Title: PF3D7_0109800 – phenylalanine--tRNA ligase, Plasmodium falciparum [Q8I246]

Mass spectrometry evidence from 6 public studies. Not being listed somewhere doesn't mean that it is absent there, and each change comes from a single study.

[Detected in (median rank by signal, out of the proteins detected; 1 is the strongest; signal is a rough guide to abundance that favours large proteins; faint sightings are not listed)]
stage V gametocytes | #450 of 2300 (1 study)
asexual blood stage (Plasmodium falciparum with Homo sapiens) | #800 of 5900 (1 study)
cultured cells | #660 of 3800 (2 studies, 630 to 690)
cultured cells (Plasmodium falciparum with Homo sapiens) | #720 of 2600 (1 study)
gametocytes | #2200 of 4300 (1 study)

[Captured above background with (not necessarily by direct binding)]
streptavidin pull-downs from schizont-stage Plasmodium falciparum NF54 parasites cultured in human erythrocytes | PfSAMS-GFP-BirA pull-down vs wild-type NF54 control pull-down | 2.8x (n=3)